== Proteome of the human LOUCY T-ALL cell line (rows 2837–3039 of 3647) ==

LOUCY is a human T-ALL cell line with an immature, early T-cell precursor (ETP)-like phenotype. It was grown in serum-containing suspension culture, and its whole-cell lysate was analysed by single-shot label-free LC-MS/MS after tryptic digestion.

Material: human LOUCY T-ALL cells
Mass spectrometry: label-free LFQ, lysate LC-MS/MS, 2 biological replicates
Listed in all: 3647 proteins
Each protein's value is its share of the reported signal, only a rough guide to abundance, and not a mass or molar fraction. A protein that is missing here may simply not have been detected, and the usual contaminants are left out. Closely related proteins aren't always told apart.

LNPK (Endoplasmic reticulum junction formation protein lunapark); 11 ppm
FAF2 (FAS-associated factor 2); 11 ppm
RSBN1L (Lysine-specific demethylase RSBN1L); 11 ppm
TERF2 (Telomeric repeat-binding factor 2); 11 ppm
MECP2 (Methyl-CpG-binding protein 2); 11 ppm
RBM28 (RNA-binding protein 28); 11 ppm, seen in 1 of 2
MVK (Mevalonate kinase); 11 ppm
IRAK4 (Interleukin-1 receptor-associated kinase 4); 11 ppm
IRF2BPL (Probable E3 ubiquitin-protein ligase IRF2BPL); 11 ppm
SYAP1 (Synapse-associated protein 1); 11 ppm
NDUFA12 (NADH dehydrogenase [ubiquinone] 1 alpha subcomplex subunit 12); 11 ppm
MYO9B (Unconventional myosin-IXb); 11 ppm
YPEL5 (Protein yippee-like 5); 11 ppm
CXorf38 (Uncharacterized protein CXorf38); 11 ppm
RBM12B (RNA-binding protein 12B); 11 ppm
SCO1 (Protein SCO1 homolog, mitochondrial); 11 ppm, seen in 1 of 2
GAK (Cyclin-G-associated kinase); 11 ppm
APBB1IP (Amyloid beta A4 precursor protein-binding family B member 1-interacting protein); 11 ppm
TLK1 (Serine/threonine-protein kinase tousled-like 1); 11 ppm
NCAPH2 (Condensin-2 complex subunit H2); 11 ppm
DNAJC11 (DnaJ homolog subfamily C member 11); 10 ppm, seen in 1 of 2
TP53I3 (Quinone oxidoreductase PIG3); 10 ppm
MOB2 (MOB kinase activator 2); 10 ppm
STX8 (Syntaxin-8); 10 ppm
ZNF512 (Zinc finger protein 512); 10 ppm, seen in 1 of 2
DICER1 (Endoribonuclease Dicer); 10 ppm
NSUN5/NSUN5P2/NSUN5P1 (28S rRNA (cytosine-C(5))-methyltransferase); 10 ppm
GLMN (Glomulin); 10 ppm
PLEKHA2 (Pleckstrin homology domain-containing family A member 2); 10 ppm
CCZ1/CCZ1B (Vacuolar fusion protein CCZ1 homolog); 10 ppm
CTHRC1 (Collagen triple helix repeat-containing protein 1); 10 ppm, seen in 1 of 2
SELENOH (Selenoprotein H); 10 ppm, seen in 1 of 2
MRPL45 (Large ribosomal subunit protein mL45); 10 ppm, seen in 1 of 2
NAGA (Alpha-N-acetylgalactosaminidase); 10 ppm
SUCLG2 (Succinate--CoA ligase [GDP-forming] subunit beta, mitochondrial); 10 ppm
UBL4A (Ubiquitin-like protein 4A); 10 ppm
BRD1 (Bromodomain-containing protein 1); 10 ppm
RAB2B (Ras-related protein Rab-2B); 10 ppm
MPHOSPH8 (M-phase phosphoprotein 8); 10 ppm
PDCD11 (Protein RRP5 homolog); 10 ppm
FTSJ1 (tRNA (cytidine(32)/guanosine(34)-2'-O)-methyltransferase); 10 ppm
FBXO7 (F-box only protein 7); 10 ppm
COG4 (Conserved oligomeric Golgi complex subunit 4); 10 ppm
ABRAXAS2 (BRISC complex subunit Abraxas 2); 10 ppm
EIF4EBP2 (Eukaryotic translation initiation factor 4E-binding protein 2); 10 ppm
MATK (Megakaryocyte-associated tyrosine-protein kinase); 10 ppm
PDHX (Pyruvate dehydrogenase protein X component, mitochondrial); 10 ppm, seen in 1 of 2
MT2A/MT1M/MT1X/… (Metallothionein-2); 10 ppm
TSC22D4 (TSC22 domain family protein 4); 10 ppm
DHX29 (ATP-dependent RNA helicase DHX29); 10 ppm
MED15 (Mediator of RNA polymerase II transcription subunit 15); 10 ppm
SORT1 (Sortilin); 10 ppm
ALKBH5 (RNA demethylase ALKBH5); 10 ppm
EXOC8 (Exocyst complex component 8); 10 ppm
WRNIP1 (ATPase WRNIP1); 10 ppm
CNOT10 (CCR4-NOT transcription complex subunit 10); 9.9 ppm
ANKRD13A/ANKRD13D (Ankyrin repeat domain-containing protein 13A); 9.9 ppm
MAP2K4 (Dual specificity mitogen-activated protein kinase kinase 4); 9.9 ppm, seen in 1 of 2
STK3 (Serine/threonine-protein kinase 3); 9.9 ppm, seen in 1 of 2
ENPP4 (Bis(5'-adenosyl)-triphosphatase ENPP4); 9.9 ppm
EXOC2 (Exocyst complex component 2); 9.9 ppm
SHC1/SHC2 (SHC-transforming protein 1); 9.9 ppm
PSD4 (PH and SEC7 domain-containing protein 4); 9.8 ppm
MTR (Methionine synthase); 9.8 ppm
FTH1 (Ferritin heavy chain); 9.8 ppm
KRAS (GTPase KRas); 9.7 ppm, seen in 1 of 2
STK17B (Serine/threonine-protein kinase 17B); 9.7 ppm
MAGED1 (Melanoma-associated antigen D1); 9.7 ppm
MRPL16 (Large ribosomal subunit protein uL16m); 9.7 ppm
RRP15 (RRP15-like protein); 9.7 ppm
YJU2 (Splicing factor YJU2); 9.7 ppm
TAP2 (Antigen peptide transporter 2); 9.6 ppm
STING1 (Stimulator of interferon genes protein); 9.6 ppm
ROMO1 (Reactive oxygen species modulator 1); 9.6 ppm, seen in 1 of 2
HIRIP3 (HIRA-interacting protein 3); 9.6 ppm, seen in 1 of 2
PLEK (Pleckstrin); 9.6 ppm
UBQLN2 (Ubiquilin-2); 9.6 ppm
KIFBP (KIF-binding protein); 9.6 ppm, seen in 1 of 2
ATF7IP (Activating transcription factor 7-interacting protein 1); 9.5 ppm
BPTF (Nucleosome-remodeling factor subunit BPTF); 9.5 ppm
NOP10 (H/ACA ribonucleoprotein complex subunit 3); 9.4 ppm, seen in 1 of 2
LRCH3 (DISP complex protein LRCH3); 9.4 ppm
INTS7 (Integrator complex subunit 7); 9.4 ppm
FGFR1OP2 (FGFR1 oncogene partner 2); 9.4 ppm
NCBP2 (Nuclear cap-binding protein subunit 2); 9.4 ppm, seen in 1 of 2
TONSL (Tonsoku-like protein); 9.4 ppm
TMEM209 (Transmembrane protein 209); 9.4 ppm
ADGRE5/ADGRE2 (Adhesion G protein-coupled receptor E5); 9.4 ppm
FOCAD (Focadhesin); 9.4 ppm
CCDC51 (Mitochondrial potassium channel); 9.3 ppm
METTL13 (eEF1A lysine and N-terminal methyltransferase); 9.3 ppm
GATA3/GATA2 (Trans-acting T-cell-specific transcription factor GATA-3); 9.3 ppm
EMC2 (ER membrane protein complex subunit 2); 9.3 ppm, seen in 1 of 2
NRF1 (Nuclear respiratory factor 1); 9.3 ppm, seen in 1 of 2
KMT2C (Histone-lysine N-methyltransferase 2C); 9.3 ppm, seen in 1 of 2
SARS2 (Serine--tRNA ligase, mitochondrial); 9.2 ppm, seen in 1 of 2
CETN2/CETN1 (Centrin-2); 9.2 ppm
DGKZ/DGKI (Diacylglycerol kinase zeta); 9.2 ppm
HAUS7 (HAUS augmin-like complex subunit 7); 9.2 ppm
SH3GLB2 (Endophilin-B2); 9.2 ppm
DCUN1D5 (DCN1-like protein 5); 9.2 ppm
NOL10 (Nucleolar protein 10); 9.2 ppm, seen in 1 of 2
CWC22 (Pre-mRNA-splicing factor CWC22 homolog); 9.2 ppm
NDUFA3 (NADH dehydrogenase [ubiquinone] 1 alpha subcomplex subunit 3); 9.2 ppm, seen in 1 of 2
ETS1/ETS2 (Protein C-ets-1); 9.1 ppm
PATL1 (Protein PAT1 homolog 1); 9.1 ppm
SETD1A/SETD1B (Histone-lysine N-methyltransferase SETD1A); 9.1 ppm
EP300 (Histone acetyltransferase p300); 9.1 ppm
TUT1 (Speckle targeted PIP5K1A-regulated poly(A) polymerase); 9.1 ppm
PCIF1 (mRNA (2'-O-methyladenosine-N(6)-)-methyltransferase); 9 ppm
DNAJC10 (DnaJ homolog subfamily C member 10); 9 ppm
WDR74 (WD repeat-containing protein 74); 9 ppm, seen in 1 of 2
SNRNP27 (U4/U6.U5 small nuclear ribonucleoprotein 27 kDa protein); 8.9 ppm, seen in 1 of 2
ROCK2 (Rho-associated protein kinase 2); 8.9 ppm
ERC1/ERC2 (ELKS/Rab6-interacting/CAST family member 1); 8.9 ppm
GMPPA (Mannose-1-phosphate guanylyltransferase regulatory subunit alpha); 8.9 ppm
RNF7 (RING-box protein 2); 8.9 ppm
SYTL1 (Synaptotagmin-like protein 1); 8.9 ppm
NENF (Neudesin); 8.8 ppm, seen in 1 of 2
SRBD1 (S1 RNA-binding domain-containing protein 1); 8.8 ppm, seen in 1 of 2
GSTM1/GSTM4 (Glutathione S-transferase Mu 1); 8.8 ppm, seen in 1 of 2
GET4 (Golgi to ER traffic protein 4 homolog); 8.8 ppm, seen in 1 of 2
HSF1/HSF2/HSF4 (Heat shock factor protein 1); 8.8 ppm
SSU72 (RNA polymerase II subunit A C-terminal domain phosphatase SSU72); 8.8 ppm, seen in 1 of 2
PHIP (PH-interacting protein); 8.8 ppm, seen in 1 of 2
TRAPPC11 (Trafficking protein particle complex subunit 11); 8.8 ppm
MAK16 (Protein MAK16 homolog); 8.7 ppm, seen in 1 of 2
CDCA5 (Sororin); 8.7 ppm
PIP4K2B (Phosphatidylinositol 5-phosphate 4-kinase type-2 beta); 8.7 ppm
POLR2L (DNA-directed RNA polymerases I, II, and III subunit RPABC5); 8.6 ppm, seen in 1 of 2
SRGAP2/SRGAP2B/SRGAP2C (SLIT-ROBO Rho GTPase-activating protein 2); 8.6 ppm
RRAGC/RRAGD (Ras-related GTP-binding protein C); 8.6 ppm
TBC1D24 (TBC1 domain family member 24); 8.5 ppm
PEA15 (Astrocytic phosphoprotein PEA-15); 8.5 ppm
GNA15 (Guanine nucleotide-binding protein subunit alpha-15); 8.5 ppm
SYNRG (Synergin gamma); 8.5 ppm
UNC119B (Protein unc-119 homolog B); 8.5 ppm, seen in 1 of 2
NDUFB4 (NADH dehydrogenase [ubiquinone] 1 beta subcomplex subunit 4); 8.5 ppm, seen in 1 of 2
TMEM11 (Transmembrane protein 11, mitochondrial); 8.4 ppm
USP8 (Ubiquitin carboxyl-terminal hydrolase 8); 8.4 ppm, seen in 1 of 2
BROX (BRO1 domain-containing protein BROX); 8.4 ppm
GTF2E1 (General transcription factor IIE subunit 1); 8.4 ppm
TXLNG (Gamma-taxilin); 8.4 ppm, seen in 1 of 2
AP1G2 (AP-1 complex subunit gamma-like 2); 8.4 ppm
BLOC1S2 (Biogenesis of lysosome-related organelles complex 1 subunit 2); 8.4 ppm, seen in 1 of 2
COA6 (Cytochrome c oxidase assembly factor 6 homolog); 8.4 ppm, seen in 1 of 2
PRXL2A (Peroxiredoxin-like 2A); 8.4 ppm, seen in 1 of 2
FAHD2A (Oxaloacetate tautomerase FAHD2A, mitochondrial); 8.3 ppm
RBM5 (RNA-binding protein 5); 8.3 ppm
PELO (Protein pelota homolog); 8.3 ppm, seen in 1 of 2
HEATR5B (HEAT repeat-containing protein 5B); 8.3 ppm
CEP55 (Centrosomal protein of 55 kDa); 8.3 ppm, seen in 1 of 2
LARP4 (La-related protein 4); 8.3 ppm
SUGP1 (SURP and G-patch domain-containing protein 1); 8.3 ppm
CLIP2 (CAP-Gly domain-containing linker protein 2); 8.3 ppm, seen in 1 of 2
SLC35A4 (SLC35A4 upstream open reading frame protein); 8.2 ppm
MPI (Mannose-6-phosphate isomerase); 8.2 ppm
POGLUT1 (Protein O-glucosyltransferase 1); 8.2 ppm
PGM2L1 (Glucose 1,6-bisphosphate synthase); 8.2 ppm, seen in 1 of 2
SUPV3L1 (ATP-dependent RNA helicase SUPV3L1, mitochondrial); 8.2 ppm
CHID1 (Chitinase domain-containing protein 1); 8.2 ppm, seen in 1 of 2
TACO1 (Translational activator of cytochrome c oxidase 1); 8.1 ppm, seen in 1 of 2
SPEN (Msx2-interacting protein); 8.1 ppm
MRPS9 (Small ribosomal subunit protein uS9m); 8.1 ppm
DOCK10 (Dedicator of cytokinesis protein 10); 8.1 ppm
MIA2 (Melanoma inhibitory activity protein 2); 8.1 ppm
LIN28B (Protein lin-28 homolog B); 8.1 ppm
TBC1D10B (TBC1 domain family member 10B); 8.1 ppm
TRAPPC12 (Trafficking protein particle complex subunit 12); 8.1 ppm
PPP4R1 (Serine/threonine-protein phosphatase 4 regulatory subunit 1); 8.1 ppm
DDA1 (DET1- and DDB1-associated protein 1); 8.1 ppm
ZFP91 (E3 ubiquitin-protein ligase ZFP91); 8.1 ppm
MORF4L1 (Mortality factor 4-like protein 1); 7.9 ppm, seen in 1 of 2
ATF2 (Cyclic AMP-dependent transcription factor ATF-2); 7.9 ppm, seen in 1 of 2
ILVBL (2-hydroxyacyl-CoA lyase 2); 7.9 ppm, seen in 1 of 2
MED29 (Mediator of RNA polymerase II transcription subunit 29); 7.9 ppm
FAM91A1 (Protein FAM91A1); 7.9 ppm
DRG2 (Developmentally-regulated GTP-binding protein 2); 7.9 ppm
NADK2 (NAD kinase 2, mitochondrial); 7.9 ppm, seen in 1 of 2
GHITM (Growth hormone-inducible transmembrane protein); 7.9 ppm, seen in 1 of 2
NDUFA7 (NADH dehydrogenase [ubiquinone] 1 alpha subcomplex subunit 7); 7.9 ppm
TAF6 (Transcription initiation factor TFIID subunit 6); 7.8 ppm
NFU1 (NFU1 iron-sulfur cluster scaffold homolog, mitochondrial); 7.8 ppm, seen in 1 of 2
ATXN3 (Ataxin-3); 7.8 ppm, seen in 1 of 2
CD6 (T-cell differentiation antigen CD6); 7.8 ppm
UTP14A/UTP14C (U3 small nucleolar RNA-associated protein 14 homolog A); 7.7 ppm
ATP1B1 (Sodium/potassium-transporting ATPase subunit beta-1); 7.7 ppm
GLTP (Glycolipid transfer protein); 7.7 ppm, seen in 1 of 2
VRK3 (Serine/threonine-protein kinase VRK3); 7.7 ppm
MRPL43 (Large ribosomal subunit protein mL43); 7.7 ppm, seen in 1 of 2
TRMT1 (tRNA (guanine(26)-N(2))-dimethyltransferase); 7.7 ppm
POP1 (Ribonucleases P/MRP protein subunit POP1); 7.7 ppm
DLGAP4 (Disks large-associated protein 4); 7.6 ppm
PYCARD (Apoptosis-associated speck-like protein containing a CARD); 7.6 ppm, seen in 1 of 2
MLYCD (Malonyl-CoA decarboxylase, mitochondrial); 7.6 ppm, seen in 1 of 2
SLC25A10 (Mitochondrial dicarboxylate carrier); 7.6 ppm, seen in 1 of 2
QNG1 (Queuosine 5'-phosphate N-glycosylase/hydrolase); 7.6 ppm
ANAPC5 (Anaphase-promoting complex subunit 5); 7.6 ppm
DNAJC1 (DnaJ homolog subfamily C member 1); 7.6 ppm
MOB3A (MOB kinase activator 3A); 7.6 ppm, seen in 1 of 2
NSMCE4A/EID3 (Non-structural maintenance of chromosomes element 4 homolog A); 7.6 ppm
HOXB9 (Homeobox protein Hox-B9); 7.6 ppm
LIMD2 (LIM domain-containing protein 2); 7.6 ppm, seen in 1 of 2